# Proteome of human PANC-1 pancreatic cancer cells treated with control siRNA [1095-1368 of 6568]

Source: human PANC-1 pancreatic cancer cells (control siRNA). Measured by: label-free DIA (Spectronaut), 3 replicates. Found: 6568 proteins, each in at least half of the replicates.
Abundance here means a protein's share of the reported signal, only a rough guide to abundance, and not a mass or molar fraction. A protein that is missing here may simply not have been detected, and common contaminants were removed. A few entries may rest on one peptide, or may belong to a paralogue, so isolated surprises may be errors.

{"rank": 1095, "gene": "NOP56", "share (%)": 0.016}
{"rank": 1096, "gene": "SEC61A1", "share (%)": 0.016}
{"rank": 1097, "gene": "PRSS1", "share (%)": 0.016}
{"rank": 1098, "gene": "LARS1", "share (%)": 0.016}
{"rank": 1099, "gene": "SAP18", "share (%)": 0.016}
{"rank": 1100, "gene": "PLOD1", "share (%)": 0.016}
{"rank": 1101, "gene": "LETM1", "share (%)": 0.016}
{"rank": 1102, "gene": "SEPTIN10", "share (%)": 0.016}
{"rank": 1103, "gene": "SCO1", "share (%)": 0.016}
{"rank": 1104, "gene": "NOP2", "share (%)": 0.016}
{"rank": 1105, "gene": "KPNA3", "share (%)": 0.016}
{"rank": 1106, "gene": "DCTN1", "share (%)": 0.016}
{"rank": 1107, "gene": "EMC1", "share (%)": 0.016}
{"rank": 1108, "gene": "CAV1", "share (%)": 0.016}
{"rank": 1109, "gene": "NF2", "share (%)": 0.016}
{"rank": 1110, "gene": "PCNP", "share (%)": 0.016}
{"rank": 1111, "gene": "CES1", "share (%)": 0.016}
{"rank": 1112, "gene": "NOC2L", "share (%)": 0.016}
{"rank": 1113, "gene": "SCCPDH", "share (%)": 0.016}
{"rank": 1114, "gene": "ARF5", "share (%)": 0.016}
{"rank": 1115, "gene": "MYO1B", "share (%)": 0.016}
{"rank": 1116, "gene": "SNX2", "share (%)": 0.016}
{"rank": 1117, "gene": "ATP5PB", "share (%)": 0.016}
{"rank": 1118, "gene": "SBDS", "share (%)": 0.016}
{"rank": 1119, "gene": "HERC4", "share (%)": 0.016}
{"rank": 1120, "gene": "DDX1", "share (%)": 0.016}
{"rank": 1121, "gene": "SRPRB", "share (%)": 0.016}
{"rank": 1122, "gene": "MMUT", "share (%)": 0.016}
{"rank": 1123, "gene": "SF3B4", "share (%)": 0.016}
{"rank": 1124, "gene": "SMC2", "share (%)": 0.016}
{"rank": 1125, "gene": "XRN2", "share (%)": 0.016}
{"rank": 1126, "gene": "TIAL1", "share (%)": 0.016}
{"rank": 1127, "gene": "SH3GLB1", "share (%)": 0.016}
{"rank": 1128, "gene": "DRG1", "share (%)": 0.016}
{"rank": 1129, "gene": "CRYZ", "share (%)": 0.016}
{"rank": 1130, "gene": "FXR2", "share (%)": 0.016}
{"rank": 1131, "gene": "SMC4", "share (%)": 0.016}
{"rank": 1132, "gene": "HPCAL1", "share (%)": 0.016}
{"rank": 1133, "gene": "SSR1", "share (%)": 0.016}
{"rank": 1134, "gene": "UQCRFS1", "share (%)": 0.016}
{"rank": 1135, "gene": "PSMD13", "share (%)": 0.016}
{"rank": 1136, "gene": "CYP11B2", "share (%)": 0.016}
{"rank": 1137, "gene": "H3-3A", "share (%)": 0.016}
{"rank": 1138, "gene": "SDHB", "share (%)": 0.016}
{"rank": 1139, "gene": "GLS", "share (%)": 0.016}
{"rank": 1140, "gene": "PPME1", "share (%)": 0.016}
{"rank": 1141, "gene": "GRSF1", "share (%)": 0.016}
{"rank": 1142, "gene": "AIMP2", "share (%)": 0.016}
{"rank": 1143, "gene": "STT3B", "share (%)": 0.016}
{"rank": 1144, "gene": "RBX1", "share (%)": 0.016}
{"rank": 1145, "gene": "RHOA", "share (%)": 0.016}
{"rank": 1146, "gene": "MCM4", "share (%)": 0.016}
{"rank": 1147, "gene": "SNRPF", "share (%)": 0.016}
{"rank": 1148, "gene": "FLII", "share (%)": 0.016}
{"rank": 1149, "gene": "POTEI", "share (%)": 0.016}
{"rank": 1150, "gene": "APEH", "share (%)": 0.015}
{"rank": 1151, "gene": "ANXA6", "share (%)": 0.015}
{"rank": 1152, "gene": "P3H2", "share (%)": 0.015}
{"rank": 1153, "gene": "TWF2", "share (%)": 0.015}
{"rank": 1154, "gene": "EPHB2", "share (%)": 0.015}
{"rank": 1155, "gene": "HNRNPLL", "share (%)": 0.015}
{"rank": 1156, "gene": "PFDN6", "share (%)": 0.015}
{"rank": 1157, "gene": "MSH3", "share (%)": 0.015}
{"rank": 1158, "gene": "PSME2", "share (%)": 0.015}
{"rank": 1159, "gene": "RSU1", "share (%)": 0.015}
{"rank": 1160, "gene": "SARS2", "share (%)": 0.015}
{"rank": 1161, "gene": "NUDT1", "share (%)": 0.015}
{"rank": 1162, "gene": "MIA2", "share (%)": 0.015}
{"rank": 1163, "gene": "DPP3", "share (%)": 0.015}
{"rank": 1164, "gene": "ATP5MK", "share (%)": 0.015}
{"rank": 1165, "gene": "TRA2A", "share (%)": 0.015}
{"rank": 1166, "gene": "HSPA4L", "share (%)": 0.015}
{"rank": 1167, "gene": "TMCO1", "share (%)": 0.015}
{"rank": 1168, "gene": "ACO2", "share (%)": 0.015}
{"rank": 1169, "gene": "GCLM", "share (%)": 0.015}
{"rank": 1170, "gene": "PGAM5", "share (%)": 0.015}
{"rank": 1171, "gene": "PAFAH1B3", "share (%)": 0.015}
{"rank": 1172, "gene": "ATP6V1A", "share (%)": 0.015}
{"rank": 1173, "gene": "APOE", "share (%)": 0.015}
{"rank": 1174, "gene": "HNRNPUL1", "share (%)": 0.015}
{"rank": 1175, "gene": "SEC63", "share (%)": 0.015}
{"rank": 1176, "gene": "NUP93", "share (%)": 0.015}
{"rank": 1177, "gene": "PAK1", "share (%)": 0.015}
{"rank": 1178, "gene": "PI4K2A", "share (%)": 0.015}
{"rank": 1179, "gene": "LIN7C", "share (%)": 0.015}
{"rank": 1180, "gene": "WFS1", "share (%)": 0.015}
{"rank": 1181, "gene": "EHD4", "share (%)": 0.015}
{"rank": 1182, "gene": "IL18", "share (%)": 0.015}
{"rank": 1183, "gene": "HSD17B4", "share (%)": 0.015}
{"rank": 1184, "gene": "MTHFD2", "share (%)": 0.015}
{"rank": 1185, "gene": "RAD50", "share (%)": 0.015}
{"rank": 1186, "gene": "CRKL", "share (%)": 0.015}
{"rank": 1187, "gene": "XPO7", "share (%)": 0.015}
{"rank": 1188, "gene": "PLP2", "share (%)": 0.015}
{"rank": 1189, "gene": "SH3BGRL", "share (%)": 0.015}
{"rank": 1190, "gene": "SEC31A", "share (%)": 0.015}
{"rank": 1191, "gene": "NNT", "share (%)": 0.015}
{"rank": 1192, "gene": "PRKACA", "share (%)": 0.015}
{"rank": 1193, "gene": "RBM12", "share (%)": 0.015}
{"rank": 1194, "gene": "RNF213", "share (%)": 0.015}
{"rank": 1195, "gene": "VPS35", "share (%)": 0.015}
{"rank": 1196, "gene": "GABARAP", "share (%)": 0.015}
{"rank": 1197, "gene": "RPS17", "share (%)": 0.015}
{"rank": 1198, "gene": "B2M", "share (%)": 0.015}
{"rank": 1199, "gene": "TMED5", "share (%)": 0.015}
{"rank": 1200, "gene": "NEDD8", "share (%)": 0.015}
{"rank": 1201, "gene": "DCTN3", "share (%)": 0.015}
{"rank": 1202, "gene": "ADISSP", "share (%)": 0.015}
{"rank": 1203, "gene": "UFC1", "share (%)": 0.015}
{"rank": 1204, "gene": "SACM1L", "share (%)": 0.015}
{"rank": 1205, "gene": "LARP1", "share (%)": 0.015}
{"rank": 1206, "gene": "CD47", "share (%)": 0.015}
{"rank": 1207, "gene": "CLTB", "share (%)": 0.015}
{"rank": 1208, "gene": "LEO1", "share (%)": 0.015}
{"rank": 1209, "gene": "RBM4B", "share (%)": 0.015}
{"rank": 1210, "gene": "CRIP2", "share (%)": 0.015}
{"rank": 1211, "gene": "TES", "share (%)": 0.015}
{"rank": 1212, "gene": "NES", "share (%)": 0.015}
{"rank": 1213, "gene": "EIF2B5", "share (%)": 0.015}
{"rank": 1214, "gene": "SPR", "share (%)": 0.015}
{"rank": 1215, "gene": "RAD23B", "share (%)": 0.015}
{"rank": 1216, "gene": "RSL1D1", "share (%)": 0.015}
{"rank": 1217, "gene": "SF3A2", "share (%)": 0.015}
{"rank": 1218, "gene": "DECR1", "share (%)": 0.014}
{"rank": 1219, "gene": "COPE", "share (%)": 0.014}
{"rank": 1220, "gene": "SF3B1", "share (%)": 0.014}
{"rank": 1221, "gene": "LEMD2", "share (%)": 0.014}
{"rank": 1222, "gene": "SDHA", "share (%)": 0.014}
{"rank": 1223, "gene": "EED", "share (%)": 0.014}
{"rank": 1224, "gene": "EIF2S2", "share (%)": 0.014}
{"rank": 1225, "gene": "PPP1CC", "share (%)": 0.014}
{"rank": 1226, "gene": "STK26", "share (%)": 0.014}
{"rank": 1227, "gene": "P3H1", "share (%)": 0.014}
{"rank": 1228, "gene": "PSMD6", "share (%)": 0.014}
{"rank": 1229, "gene": "USP5", "share (%)": 0.014}
{"rank": 1230, "gene": "ECE1", "share (%)": 0.014}
{"rank": 1231, "gene": "SRPRA", "share (%)": 0.014}
{"rank": 1232, "gene": "UPF1", "share (%)": 0.014}
{"rank": 1233, "gene": "NUP54", "share (%)": 0.014}
{"rank": 1234, "gene": "SMU1", "share (%)": 0.014}
{"rank": 1235, "gene": "PYCR1", "share (%)": 0.014}
{"rank": 1236, "gene": "PAIP1", "share (%)": 0.014}
{"rank": 1237, "gene": "CKAP5", "share (%)": 0.014}
{"rank": 1238, "gene": "EIF1", "share (%)": 0.014}
{"rank": 1239, "gene": "ATAD3A", "share (%)": 0.014}
{"rank": 1240, "gene": "ASPH", "share (%)": 0.014}
{"rank": 1241, "gene": "EIF1AX", "share (%)": 0.014}
{"rank": 1242, "gene": "DYNLRB2", "share (%)": 0.014}
{"rank": 1243, "gene": "GNS", "share (%)": 0.014}
{"rank": 1244, "gene": "EIF2A", "share (%)": 0.014}
{"rank": 1245, "gene": "SNX12", "share (%)": 0.014}
{"rank": 1246, "gene": "DDX18", "share (%)": 0.014}
{"rank": 1247, "gene": "PCNT", "share (%)": 0.014}
{"rank": 1248, "gene": "SLC25A11", "share (%)": 0.014}
{"rank": 1249, "gene": "SNX4", "share (%)": 0.014}
{"rank": 1250, "gene": "ARL6IP1", "share (%)": 0.014}
{"rank": 1251, "gene": "UQCRH", "share (%)": 0.014}
{"rank": 1252, "gene": "GNAS", "share (%)": 0.014}
{"rank": 1253, "gene": "ACAA2", "share (%)": 0.014}
{"rank": 1254, "gene": "GSTM2", "share (%)": 0.014}
{"rank": 1255, "gene": "RPL36A", "share (%)": 0.014}
{"rank": 1256, "gene": "MCTS1", "share (%)": 0.014}
{"rank": 1257, "gene": "SPATS2L", "share (%)": 0.014}
{"rank": 1258, "gene": "ELAVL4", "share (%)": 0.014}
{"rank": 1259, "gene": "PUF60", "share (%)": 0.014}
{"rank": 1260, "gene": "SCRN1", "share (%)": 0.014}
{"rank": 1261, "gene": "IAH1", "share (%)": 0.014}
{"rank": 1262, "gene": "CHCHD2", "share (%)": 0.014}
{"rank": 1263, "gene": "PGLS", "share (%)": 0.014}
{"rank": 1264, "gene": "SWAP70", "share (%)": 0.014}
{"rank": 1265, "gene": "THOC3", "share (%)": 0.014}
{"rank": 1266, "gene": "CNN3", "share (%)": 0.014}
{"rank": 1267, "gene": "SF1", "share (%)": 0.014}
{"rank": 1268, "gene": "VAPB", "share (%)": 0.014}
{"rank": 1269, "gene": "HEATR1", "share (%)": 0.014}
{"rank": 1270, "gene": "YARS1", "share (%)": 0.014}
{"rank": 1271, "gene": "ARHGAP10", "share (%)": 0.014}
{"rank": 1272, "gene": "ALDH1A1", "share (%)": 0.014}
{"rank": 1273, "gene": "ASL", "share (%)": 0.014}
{"rank": 1274, "gene": "HP1BP3", "share (%)": 0.014}
{"rank": 1275, "gene": "FXR1", "share (%)": 0.014}
{"rank": 1276, "gene": "NAT10", "share (%)": 0.014}
{"rank": 1277, "gene": "RAB14", "share (%)": 0.014}
{"rank": 1278, "gene": "BTF3L4", "share (%)": 0.014}
{"rank": 1279, "gene": "SNX1", "share (%)": 0.014}
{"rank": 1280, "gene": "COPS4", "share (%)": 0.014}
{"rank": 1281, "gene": "PPIH", "share (%)": 0.014}
{"rank": 1282, "gene": "NPM3", "share (%)": 0.013}
{"rank": 1283, "gene": "PPID", "share (%)": 0.013}
{"rank": 1284, "gene": "STX7", "share (%)": 0.013}
{"rank": 1285, "gene": "DDX47", "share (%)": 0.013}
{"rank": 1286, "gene": "STX6", "share (%)": 0.013}
{"rank": 1287, "gene": "ZMPSTE24", "share (%)": 0.013}
{"rank": 1288, "gene": "SUPT4H1", "share (%)": 0.013}
{"rank": 1289, "gene": "NPLOC4", "share (%)": 0.013}
{"rank": 1290, "gene": "TAX1BP3", "share (%)": 0.013}
{"rank": 1291, "gene": "USP39", "share (%)": 0.013}
{"rank": 1292, "gene": "RO60", "share (%)": 0.013}
{"rank": 1293, "gene": "ERO1A", "share (%)": 0.013}
{"rank": 1294, "gene": "INF2", "share (%)": 0.013}
{"rank": 1295, "gene": "AFDN", "share (%)": 0.013}
{"rank": 1296, "gene": "EIF3M", "share (%)": 0.013}
{"rank": 1297, "gene": "NUP98", "share (%)": 0.013}
{"rank": 1298, "gene": "MSH6", "share (%)": 0.013}
{"rank": 1299, "gene": "ERP44", "share (%)": 0.013}
{"rank": 1300, "gene": "SNRNP40", "share (%)": 0.013}
{"rank": 1301, "gene": "SNX5", "share (%)": 0.013}
{"rank": 1302, "gene": "SMAD2", "share (%)": 0.013}
{"rank": 1303, "gene": "PSMD5", "share (%)": 0.013}
{"rank": 1304, "gene": "ERLIN1", "share (%)": 0.013}
{"rank": 1305, "gene": "TRA2B", "share (%)": 0.013}
{"rank": 1306, "gene": "WBP2", "share (%)": 0.013}
{"rank": 1307, "gene": "SAFB", "share (%)": 0.013}
{"rank": 1308, "gene": "CBR1", "share (%)": 0.013}
{"rank": 1309, "gene": "PPIL1", "share (%)": 0.013}
{"rank": 1310, "gene": "TOR1AIP2", "share (%)": 0.013}
{"rank": 1311, "gene": "PODXL", "share (%)": 0.013}
{"rank": 1312, "gene": "RALY", "share (%)": 0.013}
{"rank": 1313, "gene": "UBA6", "share (%)": 0.013}
{"rank": 1314, "gene": "NDUFB11", "share (%)": 0.013}
{"rank": 1315, "gene": "PFKM", "share (%)": 0.013}
{"rank": 1316, "gene": "UBE2Z", "share (%)": 0.013}
{"rank": 1317, "gene": "EIF4G3", "share (%)": 0.013}
{"rank": 1318, "gene": "IDH3B", "share (%)": 0.013}
{"rank": 1319, "gene": "INPP5F", "share (%)": 0.013}
{"rank": 1320, "gene": "HTATIP2", "share (%)": 0.013}
{"rank": 1321, "gene": "MBOAT7", "share (%)": 0.013}
{"rank": 1322, "gene": "BCLAF1", "share (%)": 0.013}
{"rank": 1323, "gene": "PFDN4", "share (%)": 0.013}
{"rank": 1324, "gene": "NASP", "share (%)": 0.013}
{"rank": 1325, "gene": "USP7", "share (%)": 0.013}
{"rank": 1326, "gene": "LIPA", "share (%)": 0.013}
{"rank": 1327, "gene": "UBE2D2", "share (%)": 0.013}
{"rank": 1328, "gene": "ITGB5", "share (%)": 0.013}
{"rank": 1329, "gene": "ZPR1", "share (%)": 0.013}
{"rank": 1330, "gene": "PPP3CA", "share (%)": 0.013}
{"rank": 1331, "gene": "ITGA5", "share (%)": 0.013}
{"rank": 1332, "gene": "KIF11", "share (%)": 0.013}
{"rank": 1333, "gene": "PSME3", "share (%)": 0.013}
{"rank": 1334, "gene": "ASNS", "share (%)": 0.013}
{"rank": 1335, "gene": "ATXN2L", "share (%)": 0.013}
{"rank": 1336, "gene": "GBE1", "share (%)": 0.013}
{"rank": 1337, "gene": "ME2", "share (%)": 0.013}
{"rank": 1338, "gene": "CEP43", "share (%)": 0.013}
{"rank": 1339, "gene": "STRAP", "share (%)": 0.013}
{"rank": 1340, "gene": "ADAM10", "share (%)": 0.013}
{"rank": 1341, "gene": "PPP6R3", "share (%)": 0.013}
{"rank": 1342, "gene": "TMX2", "share (%)": 0.013}
{"rank": 1343, "gene": "IGBP1", "share (%)": 0.013}
{"rank": 1344, "gene": "DDX19A", "share (%)": 0.013}
{"rank": 1345, "gene": "GET4", "share (%)": 0.013}
{"rank": 1346, "gene": "ECI1", "share (%)": 0.013}
{"rank": 1347, "gene": "ERCC6L", "share (%)": 0.013}
{"rank": 1348, "gene": "AP3D1", "share (%)": 0.013}
{"rank": 1349, "gene": "ZNF24", "share (%)": 0.013}
{"rank": 1350, "gene": "UCHL5", "share (%)": 0.013}
{"rank": 1351, "gene": "DYNC1LI1", "share (%)": 0.013}
{"rank": 1352, "gene": "CTNND1", "share (%)": 0.013}
{"rank": 1353, "gene": "IARS2", "share (%)": 0.013}
{"rank": 1354, "gene": "GGCT", "share (%)": 0.013}
{"rank": 1355, "gene": "ATP1B3", "share (%)": 0.013}
{"rank": 1356, "gene": "DHCR7", "share (%)": 0.013}
{"rank": 1357, "gene": "RAE1", "share (%)": 0.013}
{"rank": 1358, "gene": "FAH", "share (%)": 0.013}
{"rank": 1359, "gene": "TATDN1", "share (%)": 0.013}
{"rank": 1360, "gene": "PACSIN2", "share (%)": 0.013}
{"rank": 1361, "gene": "CMBL", "share (%)": 0.013}
{"rank": 1362, "gene": "EIF2AK2", "share (%)": 0.013}
{"rank": 1363, "gene": "NMES1", "share (%)": 0.013}
{"rank": 1364, "gene": "HMGCS1", "share (%)": 0.013}
{"rank": 1365, "gene": "FAM98B", "share (%)": 0.013}
{"rank": 1366, "gene": "HMGN1", "share (%)": 0.013}
{"rank": 1367, "gene": "DYNLRB1", "share (%)": 0.013}
{"rank": 1368, "gene": "FAR1", "share (%)": 0.013}